# Homo sapiens PJA2 E3 ubiquitin-protein ligase Praja-2 [O43164]

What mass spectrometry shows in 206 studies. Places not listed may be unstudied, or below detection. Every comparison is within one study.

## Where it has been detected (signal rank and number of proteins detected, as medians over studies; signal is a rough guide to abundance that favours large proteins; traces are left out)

soleus muscle  no. 1000 of 5800 (1 study)
SK-MEL-239 cells  no. 1000 of 4700 (1 study)
prostate cancer cells  no. 1000 of 2000 (1 study)
KBM-7 cells  no. 2400 of 7500 (1 study)
MD55A3 cells  no. 3100 of 7700 (1 study)
MFM223 and MDA-MB-231 cells  no. 2900 of 6900 (1 study)
motor cortex  no. 2100 of 3000 (1 study)
KMS-34 cells  no. 2700 of 4700 (1 study)
iPSC-derived neuronal cells  no. 3400 of 7600 (1 study)
cancer cell lines  no. 3400 of 7300 (1 study)
induced neurons  no. 3600 of 8000 (2 studies, 1800 to 5400)
MV4-11 cells  no. 3500 of 7400 (1 study)
Jurkat cells  no. 3600 of 7600 (4 studies, 2200 to 4400)
BT40 cells  no. 2800 of 4600 (1 study)
renal proximal tubular epithelial cells (Homo sapiens with BK polyomavirus)  no. 3600 of 7500 (1 study)
UT-7 cells  no. 3200 of 5900 (1 study)
COR-L24 cells  no. 3900 of 8500 (1 study)
iPSC-derived dopaminergic neurons  no. 4000 of 8800 (1 study)
OCI-AML5 cells  no. 3300 of 5900 (1 study)
renal proximal tubular epithelial cells  no. 3700 of 7500 (1 study)
SCaBER cells  no. 3200 of 5400 (1 study)
NCI-H929 cells  no. 4000 of 8500 (1 study)
GSC456 glioblastoma stem cells  no. 3600 of 7000 (1 study)
cerebral organoids  no. 3600 of 6800 (2 studies, 3400 to 3800)
SET-2 cells  no. 3400 of 5900 (1 study)
cortical organoids  no. 3300 of 5400 (2 studies, 3200 to 3300)
fibroblasts  no. 3800 of 7300 (1 study)
LPS141 cells  no. 3600 of 6600 (1 study)
HEK293A cells  no. 2900 of 4400 (1 study)
A549 cells  no. 4000 of 8000 (3 studies, 1400 to 5100)
fibroblasts (Homo sapiens with Murine respirovirus)  no. 3900 of 7300 (1 study)
KG-1a cells  no. 3500 of 6000 (1 study)
lentoid bodies  no. 4300 of 8700 (1 study)
LM2 cells  no. 3900 of 7400 (1 study)
HT-1080 cells  no. 4300 of 8200 (1 study)
TIG-3 cells  no. 3900 of 6700 (1 study)
K562 cells  no. 4100 of 7400 (8 studies, middle half 2900 to 4500)
iPSC-derived myoblasts  no. 3600 of 5700 (1 study)
HFFF-TERT fibroblasts (Homo sapiens with human cytomegalovirus)  no. 3700 of 5800 (1 study)
U251 cells  no. 3500 of 5400 (1 study)
MDA-MB-231 cells  no. 4700 of 9300 (3 studies, 2900 to 5900)
MOLM-13 cells  no. 3700 of 5800 (1 study)
HEK293T cells  no. 4200 of 7300 (8 studies, middle half 3200 to 4600)
Ewing sarcoma cells  no. 4200 of 7300 (1 study)
A549-ACE2 cells (Homo sapiens with Severe acute respiratory syndrome-related coronavirus)  no. 3700 of 5700 (1 study)
NB1 cells  no. 4500 of 8300 (2 studies, 2300 to 6800)
MRC-5 cells (Homo sapiens with Simian adenovirus Y25 with Severe acute respiratory syndrome coronavirus 2)  no. 3800 of 5900 (1 study)
PLB-985 cells  no. 3800 of 5900 (1 study)
induced pluripotent stem cells  no. 4400 of 7900 (7 studies, 3500 to 4700)
RC-K8 cells  no. 4400 of 7800 (1 study)
colon cancer cells  no. 3900 of 6100 (1 study)
U-937 cells  no. 4100 of 6500 (2 studies, 3500 to 4600)
RS4;11 cells  no. 3800 of 5800 (1 study)
THP-1 cells  no. 4100 of 6600 (2 studies, 4000 to 4300)
JJN-3 cells  no. 4700 of 8400 (1 study)
iPSC-derived neural cells  no. 4700 of 8300 (1 study)
cholangiocytes  no. 4400 of 7500 (1 study)
HCT116 cells  no. 4400 of 7300 (2 studies, 4100 to 4700)
NALM-6 cells  no. 4700 of 8100 (1 study)
OCI-AML3 cells  no. 4100 of 6000 (1 study)
MRC-5 cells  no. 4000 of 5900 (1 study)
choroid plexus organoids  no. 4100 of 6300 (1 study)
iPSC-derived neurons  no. 4700 of 8100 (3 studies, 3500 to 5600)
urothelial cells (Homo sapiens with BK polyomavirus)  no. 4600 of 7500 (1 study)
A375 cells  no. 4800 of 8100 (3 studies, 2600 to 5500)
embryoid bodies  no. 5200 of 9500 (1 study)
dermal microvascular endothelial cells  no. 4300 of 6500 (1 study)
glioblastoma cells  no. 5000 of 8700 (2 studies, 4900 to 5000)
bone marrow mesenchymal stem cells  no. 4500 of 7100 (1 study)
embryonic stem cells  no. 5100 of 9000 (3 studies, 4700 to 5300)
1BR3-hTERT cells  no. 4600 of 7400 (1 study)
neural progenitor cells  no. 4700 of 7500 (2 studies, 4400 to 5000)
urothelial cells  no. 4700 of 7500 (1 study)
HaCaT cells  no. 4400 of 6600 (1 study)
foreskin fibroblasts  no. 5100 of 9000 (1 study)
Ramos cells  no. 4500 of 6800 (1 study)
HAP1 cells  no. 4600 of 7100 (6 studies, 3400 to 5300)
giant cell tumor of bone cells  no. 4600 of 7000 (1 study)
intestinal organoid monolayers  no. 4400 of 6300 (1 study)
head and neck squamous cell carcinoma tumor  no. 5300 of 9200 (1 study)
NCI-H1975 cells  no. 4900 of 7900 (1 study)
Merkel cell carcinoma xenograft tumor (Homo sapiens with Mus musculus)  no. 5800 of 11000 (1 study)
NCI-H2030 cells  no. 5000 of 7900 (1 study)
HEK293 cells  no. 4900 of 7700 (7 studies, 2800 to 6500)
22Rv1 cells  no. 4800 of 7300 (1 study)
hippocampal graft (Homo sapiens with Mus musculus)  no. 5000 of 7600 (1 study)
OCI-Ly1 cells  no. 5100 of 7900 (1 study)
colon organoids  no. 4700 of 6800 (1 study)
iPSC-derived retinal pigment epithelium  no. 5100 of 7600 (1 study)
lymphoma cell lines  no. 5600 of 9100 (1 study)
SK-MEL-147 cells  no. 5200 of 8000 (1 study)
SH-SY5Y cells  no. 5700 of 9400 (3 studies, 5000 to 6400)
LNCaP cells  no. 5700 of 8800 (1 study)
BT-549 cells  no. 5200 of 7500 (1 study)
MM.1S cells  no. 5500 of 8300 (1 study)
TT cells  no. 5500 of 8100 (1 study)
PANC-1 cells  no. 5600 of 8400 (1 study)
kidney tubular epithelial cells  no. 5900 of 9200 (1 study)
SK-MEL-2 cells  no. 5600 of 8000 (1 study)
SK-MEL-28 cells  no. 6600 of 11000 (1 study)
PC-3 cells  no. 6200 of 9000 (1 study)
T-REx-293 cells  no. 6200 of 8900 (1 study)
Huh7 cells  no. 6900 of 10000 (2 studies, 6600 to 7100)
1321N1 cells  no. 7100 of 11000 (1 study)
iPSC-derived cardiomyocytes  no. 7400 of 11000 (1 study)
MDA-MB-468 cells  no. 7300 of 11000 (1 study)

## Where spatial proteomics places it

actin cytoskeleton, cytosol  HEK293 cells
mitochondrion (UniProt gives cytoplasm and cell membrane)  SGBS adipocytes

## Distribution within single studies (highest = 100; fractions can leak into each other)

BT-549 cells 100, HCC1187 cells 93, HCC1954 cells 76, HCC1569 cells 67, down to MCF7 cells 49
T47D cells 100, MDA-MB-157 cells 94, CAL-51 cells 85, HCC38 cells 69, down to HCC1419 cells 38
HEL92.1.7 cells 100, UT-7 cells 78, OCI-AML5 cells 75, SET-2 cells 71, down to THP-1 cells 31
COR-L24 cells 100, TT cells 29, SU.86.86 cells 13, KYSE-270 cells 6
Jurkat cells 100, HEK293T cells 90, SK-N-AS cells 74, CAL-33 cells 24

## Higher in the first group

gemcitabine plus JNK-IN-8 vs gemcitabine alone [human A375 melanoma cells]: 1.8x (n=3)
EBV infection (2 days) vs uninfected [primary B cells isolated from human peripheral blood and cultured]: 1.3x (n=3)
EBV infection (4 days) vs uninfected [primary B cells isolated from human peripheral blood and cultured]: 1.4x (n=3)
lavender essential oil (30 ug/ml, 48 h) vs DMSO [human BeWo b30 placental choriocarcinoma cells]: quantified only in Lavender oil (n=4)
MG132 vs untreated, in wild type [cytosolic fraction of human HEK293 cells]: 2.4x (n=3)
MG132 vs untreated, in Tim8b knockout [cytosolic fraction of human HEK293 cells]: 2.7x (n=3)
AOX expression in COX6B1 knockout vs COX6B1 knockout [human HEK293 cells]: 1.5x (n=3)
MG132 (from 2 h after infection) vs no MG132, in vaccinia virus infection at 12 h [human HFFF-TERT fibroblasts]: 5x (n=3)
elesclomol with CuCl2 vs vehicle (DMSO) [human HT-1080 fibrosarcoma cells]: 1.9x (n=3)
8 uM Bortezomib (4 h) vs untreated, proliferative cells [human IMR90 lung fibroblasts]: 1.8x (n=4)
8 uM Bortezomib (4 h) vs untreated, senescent cells [human IMR90 lung fibroblasts]: 1.8x (n=4)
day 1 vs day 0 of neuronal differentiation [H9 human embryonic stem cells differentiating into induced neurons by NGN2 induction]: 1.5x (n=2)
day 7 of neuronal induction vs undifferentiated iPSCs [human iPSC-derived cells carrying doxycycline-inducible NGN2, cultured feeder-free]: 2.4x (n=3)
day 14 of neuronal induction vs undifferentiated iPSCs [human iPSC-derived cells carrying doxycycline-inducible NGN2, cultured feeder-free]: 1.8x (n=3)
iPSC 201B7 vs parental dermal fibroblasts [human induced pluripotent stem cells 201B7 vs human dermal fibroblasts HDF1388 in culture]: 2.7x (n=3)
pitavastatin (24 h) vs DMSO, in BRAF-inhibitor resistant cells [human K029A melanoma cells]: 1.4x (n=3)
chronic BRAF-inhibitor resistant vs parental, both DMSO-treated [human K029A melanoma cells]: 1.4x (n=3)
CDS2 knockout vs control sgRNA [human K562 leukemia cells]: 1.6x (n=4)
MYLIP knockdown vs non-targeting control [lysosomes isolated by Lyso-IP from human K562 CRISPRi cells (total lysosomal extract)]: 1.4x (n=3)
ATP6V1E1 knockdown vs non-targeting control [lysosomes isolated by Lyso-IP from human K562 CRISPRi cells (total lysosomal extract)]: 3.8x (n=3)
PUM2 siRNA vs non-targeting siRNA [human KGN granulosa tumor cells]: 1.7x (n=3)
differentiation day 2 (48 h) vs proliferating myoblasts (day -1) [immortalized human KM155C25 skeletal muscle satellite cells]: 1.5x (n=3)
differentiation day 3 (72 h) vs proliferating myoblasts (day -1) [immortalized human KM155C25 skeletal muscle satellite cells]: 2.1x (n=3)
differentiation day 4 (96 h) vs proliferating myoblasts (day -1) [immortalized human KM155C25 skeletal muscle satellite cells]: 1.9x (n=3)
day 15 of differentiation vs day 0, wild type [human LUHMES cells differentiated towards neurons in culture]: 2.4x (n=3)
A-83-01 vs no inhibitor, both with TGFb [human LX2 hepatic stellate cells]: 1.7x (n=3)
FGF2 (24 h) vs control [human MCF-7 breast cancer cells]: quantified only in FGF2 24 h (n=3)
FGF4 (24 h) vs control [human MCF-7 breast cancer cells]: quantified only in FGF4 24 h (n=3)
IGF1 supplementation vs none, day 3 of differentiation [primary human myotubes differentiated in culture from skeletal muscle myoblasts in serum-free medium]: 1.9x (n=4)
IGF1 supplementation vs none, day 9 of differentiation [primary human myotubes differentiated in culture from skeletal muscle myoblasts in serum-free medium]: 4.8x (n=4)
day 10 vs day 1 of differentiation, without IGF1 [primary human myotubes differentiated in culture from skeletal muscle myoblasts in serum-free medium]: 4.3x (n=4)
100 nM carfilzomib (4 h) vs DMSO [human OPM2 multiple myeloma cells]: 1.4x (n=3)
3 nM carfilzomib (16 h) vs DMSO [human OPM2 multiple myeloma cells]: 1.7x (n=3)
enlarged cells vs contact-inhibited cells, both in palbociclib for 6 days [human RPE1 cells arrested in G1 with palbociclib]: 1.8x (n=3)
differentiated vs undifferentiated, wild type [human SH-SY5Y neuroblastoma cells]: 3.1x (n=3)
hypoxia vs normoxia, both at pH 6.4 [human SW1222 colorectal cancer cells]: 2.3x (n=3)
acidic pH 6.4 vs pH 7.4, both in hypoxia [human SW1222 colorectal cancer cells]: 1.9x (n=3)
Pladienolide B (1.5 nM, 48 h) vs untreated [human SW620 colorectal adenocarcinoma cells]: 1.5x (n=3)
tRNALeu(TAA) transfection vs no tRNA, both with 100 nM camptothecin [human TOV-112D ovarian cancer cells treated with transfection reagent]: 1.7x (n=3)

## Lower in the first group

riboflavin-deficient vs 1 µM riboflavin medium, 144 h [human A375 melanoma cells]: 1.5x (n=5)
CR-1-31-B (10 nM, 36 h) vs DMSO [human A375 melanoma cells]: quantified only in A375 DMSO (n=4)
A. baumannii outer membrane vesicles (100 μg/ml, 3 h) vs PBS [human A549 lung epithelial cells]: 3.1x (n=5)
triciribine (6 h) vs DMSO (6 h) [human ALL-SIL T-cell acute lymphoblastic leukemia cells]: 1.4x (n=4)
osteogenic induction for 14 days vs growth medium (day 0), mock control cells [human ASC/TERT1 adipose-derived mesenchymal stem cells carrying an empty vector]: 2x (n=3)
prototypic OROV BeAn infection vs mock [brain organoids derived from human induced pluripotent stem cells]: quantified only in Mock (n=3)
novel reassortant OROV infection vs mock [brain organoids derived from human induced pluripotent stem cells]: quantified only in Mock (n=3)
DZNep vs vehicle, mock-infected [primary normal human bronchial epithelial cells (NHBE) grown in culture]: 1.8x (n=6)
BT-549 triple-negative breast cancer cells vs non-tumorigenic MCF-10A cells [human BT-549 breast cancer cells vs human MCF-10A breast epithelial cells]: 2.9x (n=9)
alpha variant SARS-CoV-2 (3 days) vs not infected [human Calu-3 lung adenocarcinoma cells]: 1.3x (n=3)
alpha variant SARS-CoV-2 (7 days) vs not infected [human Calu-3 lung adenocarcinoma cells]: 1.5x (n=3)
cortical organoids (BrainPhys medium) vs undifferentiated iPSCs [10-week cortical organoids differentiated from human induced pluripotent stem cells vs human induced pluripotent stem cells (UCLiOO017-A-1 line)]: 1.8x (n=3)
Torin plus ATR inhibitor vs Torin alone [cultured human cells (FamC set)]: 1.3x (n=4)
embryoid body differentiation vs undifferentiated stem cells [embryoid bodies differentiated from human HS980 embryonic stem cells vs human HS980 embryonic stem cells]: 1.3x (n=3)
doxycycline-induced EWSR1-FLI1 knockdown vs untreated [human EW-7 Ewing sarcoma cells with doxycycline-inducible EWSR1-FLI1 shRNA]: 1.6x (n=3)
CB039 (24 h) vs DMSO [human HCT-116 colon cancer cells]: 1.6x (n=4)
BI03058451 (1 µM, 24 h) vs DMSO [human HEK293 cells]: 2.7x (n=3)
cycloheximide (100 µg/ml, 24 h) vs DMSO [human HEK293 cells]: 2.7x (n=3)
CC-885 (1 µM, 24 h) vs DMSO [human HEK293 cells]: 2.3x (n=3)
hypoxia (1% O2, 1 week) vs normoxia (21% O2) [human HEK293 wild-type cells]: 2.7x (n=3)
HBO1 overexpression vs empty vector [human HEK293T cells]: quantified only in vector control (n=3)
MLN4924 vs DMSO in complete medium [human HEK293T cells]: 1.6x (n=4)
diclofenac plus interleukin-6 vs interleukin-6 alone [human HepG2 hepatoma cells]: 2.5x (n=3)
acetaminophen vs DMSO vehicle [human HepG2 hepatoma cells]: 2.2x (n=3)
diclofenac vs DMSO vehicle [human HepG2 hepatoma cells]: 3.1x (n=3)
vaccinia virus 8 h vs 18 h mock [human HFFF-TERT fibroblasts]: 1.5x (n=3)
vaccinia virus 18 h vs 18 h mock [human HFFF-TERT fibroblasts]: 1.9x (n=3)
narciclasine (24 h) vs DMSO [human HMC3 microglial cells]: 4.8x (n=3)
Torin2 (24 h) vs DMSO [human HMC3 microglial cells]: 3.3x (n=3)
MERS-CoV infection (24 h) vs mock [human Huh7 hepatoma cells]: 1.8x (n=3)
Zika virus infection vs mock, in empty-vector control cells [human Huh7.5 hepatoma cells transduced with lentivirus]: quantified only in control mock (n=4)
Inflachromene (5 days) vs untreated [proliferative early-passage human IMR90 lung fibroblasts]: 1.8x (n=3)
H1N1 (MOI 5, 48 h) vs mock infection [human iPSC-derived (KOLF2.1J) neurons differentiated for 21 days]: 2.2x (n=3)
H1N1 (MOI 5, 5 days) vs mock infection [human iPSC-derived (KOLF2.1J) neurons differentiated for 21 days]: 2.2x (n=3)
day 4 of differentiation vs day 0 iPSCs [human Ff-I01 iPSCs differentiated into hepatocyte-like cells in 2D culture]: 1.9x (n=2)
day 7 of differentiation vs day 0 iPSCs [human Ff-I01 iPSCs differentiated into hepatocyte-like cells in 2D culture]: 2.8x (n=3)
day 9 of differentiation vs day 0 iPSCs [human Ff-I01 iPSCs differentiated into hepatocyte-like cells in 2D culture]: 2.5x (n=3)
day 11 of differentiation vs day 0 iPSCs [human Ff-I01 iPSCs differentiated into hepatocyte-like cells in 2D culture]: 1.3x (n=3); this study has 3 more such comparisons
erdafitinib-resistant vs parental [human JMSU1 bladder cancer cells]: 1.6x (n=3)
MALAT1 knockdown vs negative control [human LM3 hepatocellular carcinoma cells]: 2x (n=3)
compound T (48 h) vs DMSO [human LNCaP cells]: quantified only in LNCaP DMSO (n=3)
tamoxifen-resistant (TAMR) vs parental, both serum-starved and unstimulated [human MCF7 breast cancer cells]: 2.7x (n=3)
IFNγ (250 U/ml, 48 h) vs untreated [human MD55A3 melanoma cells]: 7.5x (n=2)
MDA-MB-231 triple-negative breast cancer cells vs non-tumorigenic MCF-10A cells [human MDA-MB-231 breast cancer cells vs human MCF-10A breast epithelial cells]: 3.8x (n=9)
WEHI-092 (10 µM, 24 h) vs DMSO [human MDA-MB-231 breast cancer cells]: 1.5x (n=5)
WEHI-092 (6 h) vs DMSO [human MDA-MB-231 breast cancer cells]: 1.5x (n=5)
WEHI-092 (24 h) vs DMSO [human MDA-MB-231 breast cancer cells]: 1.5x (n=5)
doxycycline-induced CTTN knockdown vs uninduced [Mel-167 circulating melanoma tumor cell line with doxycycline-inducible CTTN shRNA]: 1.9x (n=3)
E14 (1 µM, 18 h) vs DMSO [human MM.1S multiple myeloma cells]: 4.8x (n=4)
IFN-γ (24 h) vs no IFN-γ, both with negative control siRNA [human NCI-H1944 lung adenocarcinoma cells]: 1.7x (n=3)
IFN-γ (48 h) vs no IFN-γ, both with negative control siRNA [human NCI-H1944 lung adenocarcinoma cells]: 1.4x (n=3)
IFN-γ (24 h) vs no IFN-γ, both with PTP4A1 siRNA [human NCI-H1944 lung adenocarcinoma cells]: 1.6x (n=3)
day 120 vs day 40 in hSYN1::dTomato+ neurons [hSYN1::dTomato-positive cells FACS-sorted from telencephalic organoids grown from human H9 dual reporter stem cells]: 1.7x (n=3)
wheldone (1 µM, 24 h) vs DMSO [human OV81.2 ovarian cancer cells]: 1.8x (n=3)
vvDD-IL15 vaccinia virus infection vs mock [human PANC-1 pancreatic carcinoma cells]: 1.3x (n=4)
vvDD-IL2 vaccinia virus infection vs mock [human PANC-1 pancreatic carcinoma cells]: 1.4x (n=4)
PRLX-93936 (500 nM, 10 h) vs DMSO [human PANC-1 pancreatic cancer cells]: 2.1x (n=3)
5 uM brequinar (24 h) vs DMSO [human PaTu-8988T pancreatic cancer cells]: 1.4x (n=3)
day 3 vs day 0 of neuronal induction, 3D culture [human ReNcell neural stem cells differentiated into neurons]: 1.8x (n=2)
day 8 vs day 0 of neuronal induction, 3D culture [human ReNcell neural stem cells differentiated into neurons]: 2.3x (n=2)
day 18 vs day 0 of neuronal induction, 3D culture [human ReNcell neural stem cells differentiated into neurons]: 3.5x (n=2)
12 h after enzymatic dissociation vs undissociated monolayer [human induced pluripotent stem cell-derived retinal pigment epithelium monolayers]: 1.6x (n=3)
CTCF degradation by IAA (24 h) vs untreated [human SEM B-cell acute lymphoblastic leukemia cells carrying an auxin-inducible degron on CTCF]: 1.3x (n=3)
CTCF degradation by IAA (48 h) vs untreated [human SEM B-cell acute lymphoblastic leukemia cells carrying an auxin-inducible degron on CTCF]: 1.5x (n=3)
retinoic acid in 10% FBS for 6 days vs undifferentiated [human SH-SY5Y neuroblastoma cells]: 2.4x (n=3)
retinoic acid in 3% FBS for 6 days vs undifferentiated [human SH-SY5Y neuroblastoma cells]: 2.4x (n=3)
4 days vs 0 min of differentiation [human pluripotent stem cells differentiating into cerebral organoids]: 1.4x (n=4)
FB23-2 (8 µM, 24 h) vs DMSO [patient-derived SU-DIPGXIII diffuse midline glioma cells]: quantified only in DMSO control (n=3)
MVA infection (4 h) vs mock-infected (4 h) [PMA-differentiated human THP-1 macrophages]: 3.1x (n=2)
MVA infection (12 h) vs mock-infected (12 h) [PMA-differentiated human THP-1 macrophages]: 5x (n=2)
MVA infection with cytosine arabinoside (12 h) vs mock-infected (12 h) [PMA-differentiated human THP-1 macrophages]: 4.3x (n=2)
heat-inactivated MVA (12 h) vs mock-infected (12 h) [PMA-differentiated human THP-1 macrophages]: 2.3x (n=2)
temozolomide for 10 days vs untreated [human U251 glioblastoma cells under continuous temozolomide treatment]: 1.5x (n=5)
DON vs untreated [human U937 promonocytic cells]: 2.8x (n=3)
DON plus prostratin vs untreated [human U937 promonocytic cells]: 2.6x (n=3)

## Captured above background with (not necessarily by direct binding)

FLAG-SPSB1 pull-down vs empty vector pull-down [anti-FLAG pull-downs from human 293FT cells]: quantified only in SPSB1 bait (n=4)
p62 pull-down vs IgG control, untreated cells [anti-p62 immunoprecipitates from human A549 cells vs IgG control immunoprecipitates from human A549 cells]: quantified only in p62 IP untreated (n=4)
V5-CT45 pull-down vs V5 alone [anti-V5 pull-downs from human COV318 ovarian cancer cells]: quantified only in COV318 V5-CT45 (n=3)
TurboID-KCNK3 pull-down vs YFP or empty-vector control [streptavidin pull-downs of biotinylated proteins from human cells expressing TurboID constructs]: quantified only in TurboID-KCNK3 (n=4)
RAF1 catalytic domain-TurboID vs GFP-TurboID, both serum starved for 20 h [streptavidin pull-downs of biotinylated proteins from human cells with doxycycline-inducible TurboID fusions]: 2.4x (n=3)
RAF1 catalytic domain-TurboID vs GFP-TurboID, both amino acid starved for 30 min [streptavidin pull-downs of biotinylated proteins from human cells with doxycycline-inducible TurboID fusions]: 2.1x (n=3)
PB2-FLAG virus pull-down vs untagged virus pull-down, in wild-type cells [anti-FLAG pull-downs from human haploid cells infected with influenza A/PR8 virus]: quantified only in WT cells, PB2-FLAG (n=9)
wild-type Sec61b pull-down vs control pull-down [Sec61b pull-downs from human HEK293 cells]: quantified only in Sec61b WT (n=2)
wild-type Sec61b pull-down with ER stress-inducing drug vs control pull-down [Sec61b pull-downs from human HEK293 cells]: quantified only in Sec61b WT + drug (n=2)
wild-type iRhom2-3xHA pull-down vs GFP control [anti-HA immunoprecipitates from human HEK293 cells stably expressing GFP or HA-tagged mouse iRhom2]: quantified only in wild-type iRhom2 (n=3)
ubiquitin bait vs empty beads [affinity enrichments from human HEK293 cell extracts]: quantified only in Ub (n=3)
pS65-ubiquitin bait vs empty beads [affinity enrichments from human HEK293 cell extracts]: quantified only in pUb (n=3)
non-hydrolyzable pS65-ubiquitin bait vs empty beads [affinity enrichments from human HEK293 cell extracts]: quantified only in nh-pUb (n=3)
EPOP C-terminal mutant pull-down vs GFP alone [anti-FLAG pull-downs from human HEK293 cells stably expressing FLAG-HA-EPOP vs anti-FLAG pull-downs from human HEK293 cells stably expressing FLAG-HA-GFP]: quantified only in EPOP Cterm mutant (n=4)
GFP-NRBP1 pull-down vs wild-type cells (no GFP), untreated [anti-GFP pull-downs from human HEK293 cells]: 2.3x (n=5, technical repeats)
GFP-NRBP1 pull-down vs wild-type cells (no GFP), both treated with 0.5 M sorbitol for 30 min [anti-GFP pull-downs from human HEK293 cells]: 2.9x (n=5, technical repeats)
TwinStrep-AMPK alpha1 pull-down vs vector control pull-down [Strep affinity pull-downs from human HEK293T cells]: 34x (n=3)
H1.2 pull-down vs beads only [Strep-tag pull-downs from human HEK293T cell lysate with recombinant H1.2 bait vs Strep-tag pull-downs from human HEK293T cell lysate with no bait protein]: quantified only in H1.2 wild-type (n=3)
GFP-TRIB3 N-terminal deletion pull-down vs GFP alone [anti-GFP pull-downs from human HEK293T cells transiently expressing GFP-fusion proteins]: 8.2x (n=3)
TurboID::SQSTM1 pull-down vs TurboID alone [streptavidin pull-downs of biotinylated proteins from human HEK-293T cells transduced with lentiviral constructs]: 7.8x (n=4)
E273T envelope pull-down vs control pull-down [anti-FLAG pull-downs from human Huh7 cells expressing FLAG-tagged dengue virus envelope protein]: quantified only in Huh7 E273T (n=3)
SpCas9-Flag pull-down vs empty-vector control pull-down [anti-FLAG pull-downs from human MDA-MB-231 cells]: 5.8x (n=3)
TYK2-TurboID vs TurboID-GFP-NES, both with IFN-α2 for 120 min [streptavidin pull-downs of biotinylated proteins from human MRC-5/hTERT lung fibroblasts expressing TurboID fusions]: quantified only in TYK2 120 min (n=3)
V5-CT45 pull-down vs V5 alone [anti-V5 pull-downs from human OVCAR5 ovarian cancer cells]: quantified only in OVCAR5 V5-CT45 (n=3)
MX2-TurboID fusion vs TurboID released from MX2 (T2A control), no interferon [streptavidin pull-downs of biotinylated proteins from human U87-MG cells expressing doxycycline-induced MX2 constructs with TurboID]: 4.7x (n=4)
MX2-TurboID fusion vs TurboID released from MX2 (T2A control), both infected with HSV-1 [streptavidin pull-downs of biotinylated proteins from human U87-MG cells expressing doxycycline-induced MX2 constructs with TurboID]: 7.2x (n=4)

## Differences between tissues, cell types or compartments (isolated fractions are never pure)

primary adipocytes vs stromal vascular fraction [Homo sapiens]: 2x higher (n=7)
nucleus vs cytosol, resting cells [Homo sapiens CD4+ T cells]: 2.6x lower (n=3)
membrane/organelle fraction vs cytosol, resting cells [Homo sapiens CD4+ T cells]: 1.9x lower (n=3)

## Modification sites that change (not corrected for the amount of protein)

S196 phosphorylation (O43164): okadaic acid vs untreated [human retinal pigment epithelial cells]: 1.8x higher (n=3)
S253 phosphorylation (O43164): 10% serum (10 min) vs untreated [human cardiac myocytes (HCM) in culture]: 2x higher (n=4)
S253 phosphorylation (O43164): 10% serum (10 min) vs untreated [human HaCaT cells]: 3.6x higher (n=4)
S253 phosphorylation (O43164): 10% serum (10 min) vs untreated [human ML-1 cells]: 1.8x higher (n=4)
S308 phosphorylation (O43164): rapamycin vs DMSO, both with anti-IgM [human BL-2 Burkitt lymphoma cells]: 4.7x higher (n=2)
S309 phosphorylation (O43164): CT45 siRNA vs control siRNA, carboplatin [human 59M ovarian cancer cells]: 1.9x higher (n=4)
S309 phosphorylation (O43164): MRTX1257 (24 h) vs DMSO [human MIA PaCa-2 pancreatic cancer cells]: 1.3x lower (n=4)
S309 phosphorylation (O43164): cisplatin for 24 h vs untreated, V5 control cells [human OVCAR5 ovarian cancer cells]: 2.5x higher (n=4)
S323 phosphorylation (O43164): 10% serum (10 min) vs untreated [human cardiac myocytes (HCM) in culture]: 2.4x higher (n=4)
S323 phosphorylation (O43164): 10% serum (10 min) vs untreated [human DLD-1 cells]: 6.4x higher (n=4)
S323 phosphorylation (O43164): 10% serum (10 min) vs untreated [human HaCaT cells]: 22x higher (n=4)
S323 phosphorylation (O43164): Salmonella infection (30 min) vs uninfected [human HCT116 cells]: 2.6x higher (n=3)
S323 phosphorylation (O43164): Salmonella infection (2 h) vs uninfected [human HCT116 cells]: 1.7x higher (n=3)
S323 phosphorylation (O43164): Salmonella infection for 2 h vs 30 min [human HCT116 cells]: 1.8x lower (n=3)
S323 phosphorylation (O43164): 10% serum (10 min) vs untreated [human HepG2 cells]: 3.5x higher (n=4)
S323 phosphorylation (O43164): 10% serum (10 min) vs untreated [human ML-1 cells]: 21x higher (n=4)
S323 phosphorylation (O43164): okadaic acid vs untreated [human retinal pigment epithelial cells]: 1.5x higher (n=3)
S325 phosphorylation (O43164): DYRK1B-SFB overexpression (doxycycline, 36 h) vs DYRK1B control line [human RPE1 epithelial cells]: 2.4x higher (n=2)
Y63 phosphorylation (O43164): 30 min anti-IgM stimulation vs unstimulated, both with DMSO solvent [human BL-2 Burkitt lymphoma cells]: 2.1x higher (n=2)
Y63 phosphotyrosine (O43164): BTK L528W vs wild-type BTK, both DMSO-treated [human TMD8 lymphoma cells expressing BTK]: 1.6x higher (n=2)
Y63 phosphotyrosine (O43164): pirtobrutinib vs DMSO in wild-type BTK cells [human TMD8 lymphoma cells expressing BTK]: 1.5x higher (n=2)
Y63 phosphotyrosine (O43164): pirtobrutinib vs DMSO in BTK L528W cells [human TMD8 lymphoma cells expressing BTK]: 1.6x higher (n=3)